## Intraflagellar transport protein 22 homolog (Ift22) in Mus musculus [Q9DAI2]

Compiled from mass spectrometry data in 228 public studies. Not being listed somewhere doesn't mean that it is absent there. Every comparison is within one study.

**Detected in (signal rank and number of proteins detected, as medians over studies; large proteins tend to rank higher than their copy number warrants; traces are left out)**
- round spermatids	rank 950 of 6100 (2 studies, 720 to 1200)
- cortical cultures	rank 1000 of 4200 (1 study)
- testis	rank 1500 of 5900 (7 studies, 1300 to 4400)
- late 1-cell embryo	rank 1700 of 5200 (2 studies, 1100 to 2200)
- C2C12 myotubes	rank 1400 of 3600 (1 study)
- dentate gyrus	rank 1700 of 4700 (1 study)
- MII oocytes	rank 1800 of 5200 (2 studies, 1400 to 2200)
- full-grown oocytes	rank 1600 of 3800 (2 studies, 1500 to 1600)
- late 2-cell embryo	rank 1800 of 5200 (2 studies, 1600 to 2100)
- cortical cultures (Mus musculus with Human alphaherpesvirus 1)	rank 1700 of 4100 (1 study)
- bone marrow pro/pre-B cells	rank 1800 of 4200 (1 study)
- cerebral cortex	rank 2400 of 6600 (9 studies, middle half 2200 to 3700)
- immortalized bone marrow-derived macrophages	rank 2000 of 4400 (5 studies, 1900 to 3400)
- embryonic cerebral cortex	rank 2300 of 6200 (2 studies, 2000 to 2700)
- hypothalamus	rank 2300 of 6200 (6 studies, 1600 to 2900)
- cortico-hippocampal neurons	rank 1900 of 3800 (1 study)
- ovary	rank 2500 of 6900 (2 studies, 1200 to 3800)
- alveolar type 2 cells	rank 1900 of 3700 (1 study)
- calvarial osteoblasts	rank 2100 of 4800 (1 study)
- podocytes	rank 2700 of 7400 (1 study)
- Pfa1 cells	rank 2000 of 4100 (1 study)
- epididymal white adipose tissue	rank 2600 of 6700 (2 studies, 1700 to 3500)
- hippocampal neurons	rank 2700 of 7300 (2 studies, 2700 to 2800)
- midbrain	rank 2300 of 5100 (1 study)
- hippocampus	rank 2500 of 6000 (17 studies, middle half 2000 to 2900)
- mini-oocytes	rank 2600 of 6000 (1 study)
- sciatic nerve	rank 2800 of 6700 (4 studies, 1500 to 3600)
- muscle stem cells	rank 2800 of 6900 (1 study)
- Hepa 1-6 cells	rank 3000 of 7800 (1 study)
- IMG microglial cells	rank 3000 of 7700 (2 studies, 2800 to 3200)
- cortex	rank 2700 of 5400 (2 studies, 2500 to 2800)
- γδT17 cells	rank 2900 of 6100 (1 study)
- spinal cord	rank 2700 of 5400 (2 studies, 1700 to 3800)
- embryo head	rank 3200 of 7400 (1 study)
- anterior presomitic mesoderm	rank 3200 of 7500 (1 study)
- small cell lung cancer cells	rank 2800 of 5700 (1 study)
- bone marrow-derived macrophages	rank 3000 of 6300 (5 studies, 2100 to 5200)
- spermatocytes	rank 3100 of 7000 (1 study)
- somites	rank 3300 of 7500 (1 study)
- BV-2 cells	rank 3000 of 6200 (3 studies, 1800 to 3700)
- corpus callosum	rank 2500 of 4500 (1 study)
- prefrontal cortex	rank 3100 of 6400 (1 study)
- BMA3.1A7 cells	rank 2800 of 5500 (1 study)
- ventral tegmental area	rank 2200 of 3200 (1 study)
- B16 cells	rank 2900 of 5600 (1 study)
- oocytes	rank 2300 of 3600 (3 studies, 1000 to 3700)
- MIN6 cells	rank 3500 of 8300 (1 study)
- posterior presomitic mesoderm	rank 3300 of 7400 (1 study)
- frontal cortex	rank 2900 of 5400 (2 studies, 2700 to 3100)
- lung	rank 3500 of 7900 (7 studies, 2500 to 4700)
- glomeruli	rank 3900 of 9700 (1 study)
- pluripotent stem cells	rank 3400 of 7000 (1 study)
- cortical neurons (Mus musculus with West Nile virus)	rank 2800 of 4800 (1 study)
- forebrain	rank 3600 of 7600 (1 study)
- striatum	rank 3100 of 5700 (5 studies, 2400 to 4400)
- brain	rank 3200 of 5900 (26 studies, middle half 2700 to 3700)
- neural retina	rank 3300 of 6200 (2 studies, 3100 to 3500)
- inhibitory forebrain neurons	rank 2500 of 3800 (1 study)
- pancreatic epithelial cells	rank 3100 of 5400 (1 study)
- retinal progenitor cells	rank 2900 of 4700 (1 study)
- neural stem cells	rank 3300 of 6200 (2 studies, 2100 to 4500)
- primary myoblasts	rank 3300 of 6000 (1 study)
- thalamus	rank 4000 of 8800 (1 study)
- retina	rank 3300 of 5900 (4 studies, 580 to 4100)
- cortical neurons	rank 3200 of 5800 (6 studies, 2200 to 5500)
- pancreatic islets	rank 3300 of 5900 (3 studies, 2700 to 4600)
- mast cells	rank 3500 of 6600 (1 study)
- RAW264.7 cells	rank 3400 of 6200 (1 study)
- glomerulus	rank 3700 of 7200 (2 studies, 3300 to 4100)
- mIMCD3 cells	rank 3200 of 5400 (1 study)
- embryonic stem cells	rank 3500 of 6400 (3 studies, 2800 to 4300)
- hematopoietic progenitor cells	rank 3600 of 6600 (1 study)
- pancreatic cancer cells	rank 3700 of 7100 (1 study)
- pericytes	rank 3100 of 5000 (1 study)
- cerebellum	rank 3600 of 6600 (5 studies, 2500 to 4200)
- LM3 cells	rank 3400 of 5800 (1 study)
- dorsal root ganglion	rank 4100 of 7900 (3 studies, 3600 to 4400)
- spermatogonia	rank 3900 of 7300 (1 study)
- embryonic fibroblasts	rank 3900 of 6900 (11 studies, middle half 3000 to 4100)
- B16-F10 cells	rank 4000 of 7400 (1 study)
- astrocytes	rank 3900 of 6800 (2 studies, 2900 to 4900)
- Ba/F3 cells	rank 3300 of 4900 (1 study)
- liver	rank 4100 of 7300 (4 studies, 2600 to 5200)
- gonadal adipose tissue	rank 3800 of 6400 (1 study)
- cultured microglia	rank 4000 of 7000 (1 study)
- B cells	rank 4200 of 7500 (1 study)
- NIH-3T3 cells	rank 4000 of 6800 (1 study)
- spinal cord stem cell cultures	rank 3400 of 4900 (1 study)
- MutuDC cells	rank 4000 of 6400 (1 study)
- iKras PDAC cells	rank 3500 of 5100 (1 study)
- head	rank 3800 of 5800 (1 study)
- primary neurons	rank 4800 of 9200 (1 study)
- hepatoma cells	rank 4600 of 8600 (1 study)
- splenic red pulp macrophages	rank 4000 of 6400 (1 study)
- blood progenitor cells	rank 4600 of 8300 (1 study)
- intestine	rank 4500 of 7800 (2 studies, 3500 to 5400)
- subcutaneous white adipose tissue	rank 4300 of 7100 (2 studies, 3900 to 4700)
- kidney	rank 4600 of 7900 (5 studies, 1800 to 7200)
- peritoneal macrophages	rank 4300 of 6800 (1 study)
- kidney tubules	rank 4300 of 6600 (1 study)
- adipose tissue	rank 4300 of 6500 (1 study)
- ML-1 cells	rank 4500 of 7000 (1 study)
- visceral adipose tissue	rank 5100 of 8700 (1 study)
- C2C12 cells	rank 4700 of 7200 (1 study)
- thymus	rank 4900 of 8000 (1 study)
- lung fibroblasts	rank 4700 of 7100 (1 study)
- fibroblasts	rank 5000 of 7900 (1 study)
- Th2 cells	rank 4900 of 7200 (1 study)
- subcutaneous adipose tissue	rank 5400 of 8700 (1 study)
- spleen	rank 5400 of 8300 (3 studies, 5200 to 5400)
- gonadal white adipocytes	rank 5200 of 7600 (1 study)
- kidney glomerulus	rank 5500 of 8800 (1 study)
- large intestine	rank 5100 of 7300 (1 study)
- CD8+ T cells	rank 5400 of 7900 (1 study)
- colon	rank 6100 of 9400 (2 studies, 5700 to 6500)

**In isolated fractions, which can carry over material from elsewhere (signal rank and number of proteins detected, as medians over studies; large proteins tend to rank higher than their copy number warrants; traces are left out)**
- kidney, nuclear extract	rank 1700 of 7200 (1 study)
- bone marrow, cytoplasm	rank 2100 of 8000 (1 study)
- lung, nuclear extract	rank 2200 of 7400 (1 study)

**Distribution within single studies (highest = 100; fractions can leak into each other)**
- late 1-cell embryo 100, MII oocytes 76, late 2-cell embryo 61, 4-cell embryo 48, down to blastocyst 21
- BV-2 cells 100, cultured microglia 16, microglia 13
- brain 100, subcutaneous white adipose tissue 48, gonadal adipose tissue 47, kidney 38, down to stomach 25
- fractions of neural stem cells: cytosol 100, whole 52, nucleus 27

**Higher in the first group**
- anti-CD40 (40 h) vs naive — B cells purified from lymph nodes of adult C57BL/6 mice — 1.8-fold (n=3)
- anti-CD40 + IL-4 (40 h) vs naive — B cells purified from lymph nodes of adult C57BL/6 mice — 1.6-fold (n=3)
- anti-IgM (40 h) vs naive — B cells purified from lymph nodes of adult C57BL/6 mice — 2-fold (n=3)
- anti-IgM + anti-CD40 (40 h) vs naive — B cells purified from lymph nodes of adult C57BL/6 mice — 1.8-fold (n=3); this study has 2 more such comparisons
- LPS (24 h) vs untreated, wild type — bone marrow-derived macrophages from mice — 3-fold (n=3)
- LPS (10 ng/ml, 24 h) vs untreated — bone marrow-derived macrophages differentiated in vitro with M-CSF from C57BL/6J mice — 1.8-fold (n=4)
- DSS colitis day 80 vs healthy — decellularized extracellular matrix of colon from mice — 5.3-fold (n=5)
- Lonp1 siRNA knockdown (48 h) vs non-targeting siRNA — immortalized mouse embryonic fibroblasts — 1.7-fold (n=3)
- Lonp1 siRNA knockdown vs non-targeting siRNA, both in Clpp knockout cells — immortalized mouse embryonic fibroblasts — quantified only in CLPP KO + LONP1 KD (n=3)
- epiblast-like cells (48 h differentiation) vs naive embryonic stem cells, both wild type — epiblast-like cells differentiated for 48 h from mouse J1 embryonic stem cells vs naive mouse J1 embryonic stem cells cultured in 2i/LIF — 3-fold (n=3)
- 72 h vs 0 h — mouse embryonic stem cell-derived gastruloids — 2-fold (n=3)
- 96 h vs 0 h — mouse embryonic stem cell-derived gastruloids — 2.6-fold (n=3)
- 120 h vs 0 h — mouse embryonic stem cell-derived gastruloids — 3.3-fold (n=3)
- high-fat diet-induced obesity vs chow-fed control — inguinal white adipose tissue of adult male C57BL/6J mice — 2-fold (n=5)
- hepatocyte-specific Atg7 knockout vs control — cytoplasmic fraction of livers from 3-month-old C57BL/6 mice — 6.5-fold
- 32 °C vs 37 °C, both in 350 mOsm/l medium — quiescent primary lung fibroblasts from mice, grown to confluence in culture — 1.5-fold (n=2)
- Neisseria OMVs (50 µg/mL, 24 h) vs PBS — mouse macrophages in culture — 1.7-fold (n=3)
- LPS (100 ng/ml, 24 h) vs untrained — macrophages differentiated in culture from mouse Hoxb8 progenitors with M-CSF — 1.6-fold (n=4)
- poly(I:C) (10 µg/ml, 24 h) vs untrained — macrophages differentiated in culture from mouse Hoxb8 progenitors with M-CSF — 1.6-fold (n=4)
- CpG vs mock — MutuDC dendritic cell line from mouse — 1.7-fold (n=3)
- early pachytene vs zygotene spermatocytes — sorted male germ cells from mouse testis — 1.9-fold (n=3)
- early diplotene vs late pachytene spermatocytes — sorted male germ cells from mouse testis — 1.6-fold (n=3)
- 4 weeks vs 1 week of age — spleen of C57BL/6J mice — 1.7-fold (n=10)
- HDAC1 knockout vs wild type, under classical Th2 polarisation — in vitro polarised CD4+ T cells from spleen and lymph nodes of mice — 1.7-fold (n=4)
- HDAC1 knockout vs wild type, under pathogenic Th2 polarisation — in vitro polarised CD4+ T cells from spleen and lymph nodes of mice — 1.5-fold (n=3)

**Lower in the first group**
- wild-type C. rodentium-attached cells (6 dpi) vs uninfected — EpCAM+ colonic epithelial cells sorted from distal colon of C57BL/6 mice — 1.7-fold (n=3)
- CRM12 C. rodentium-attached cells (6 dpi) vs uninfected — EpCAM+ colonic epithelial cells sorted from distal colon of C57BL/6 mice — 1.8-fold (n=3)
- C. rodentium-attached vs non-attached cells, wild-type infection at 6 dpi — EpCAM+ colonic epithelial cells sorted from distal colon of C57BL/6 mice — 1.4-fold (n=3)
- C. rodentium-attached vs non-attached cells, CRM12 infection at 6 dpi — EpCAM+ colonic epithelial cells sorted from distal colon of C57BL/6 mice — 1.6-fold (n=3)
- Clpp knockout vs control, both with non-targeting siRNA — immortalized mouse embryonic fibroblasts — quantified only in control (n=3)
- Elp3 knockout vs control, both DMSO — mouse EPP2 pancreatic cancer cells with doxycycline-induced Cas9 — 1.7-fold (n=5)
- Slc6a6 (TauT) knockout vs wild type — Lin-negative leukemia stem cells sorted from spleens of leukemic mice — 1.7-fold (n=5)
- IL-4 vs untreated — cultured primary mouse mast cells — 1.6-fold (n=4)
- IgE and IL-4 vs untreated — cultured primary mouse mast cells — 1.7-fold (n=4)
- low arginine vs normal arginine medium, both with DMSO — mouse MBEC4 brain microvascular endothelial cells — 1.5-fold (n=3)
- 4F mini-oocytes (day 21) vs in vivo fully grown oocytes — oocyte-like cells (mini-oocytes) induced in culture from mouse embryonic stem cells vs fully grown oocytes collected from ovaries of mice — 2.6-fold (n=3)
- 8F mini-oocytes (day 21) vs in vivo fully grown oocytes — oocyte-like cells (mini-oocytes) induced in culture from mouse embryonic stem cells vs fully grown oocytes collected from ovaries of mice — 3.7-fold (n=3)
- E15.5 vs E14 — neocortex lysate of CD-1 mice — 2.7-fold (n=3)
- Mettl9 knockout vs wild type — neural stem cells differentiated in culture from mouse E14 embryonic stem cells — 1.6-fold (n=3)
- human aromatase overexpression (AROM+) vs wild type — testis of 11-month-old male mice — 2.3-fold (n=3)
- NHWD870 (4 mg/kg, 3 weeks) vs untreated — testis of six-week-old male C57 mice — 1.4-fold (n=3)

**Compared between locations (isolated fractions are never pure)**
- kidney vs liver, ZT4 — Mus musculus nuclear extract — 3.7-fold higher (n=3)
- kidney vs liver, ZT7 — Mus musculus nuclear extract — 4.1-fold higher (n=3)
- lung vs liver, ZT7 — Mus musculus nuclear extract — 3.4-fold higher (n=3)
- nucleus vs cytosol — mouse neural stem cells — 3.2-fold lower (n=4)